## Subtilisin-like protease (LOC101264734) in Solanum lycopersicum

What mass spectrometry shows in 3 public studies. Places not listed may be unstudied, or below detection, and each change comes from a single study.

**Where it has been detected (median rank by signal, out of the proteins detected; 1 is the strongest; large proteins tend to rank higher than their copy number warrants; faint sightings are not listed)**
leaf | no. 150 of 2100 (1 study)
stamen | no. 1000 of 2100 (1 study)

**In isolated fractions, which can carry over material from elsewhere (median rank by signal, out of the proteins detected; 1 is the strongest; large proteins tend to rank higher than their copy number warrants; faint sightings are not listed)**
phloem exudate | no. 370 of 1900 (1 study)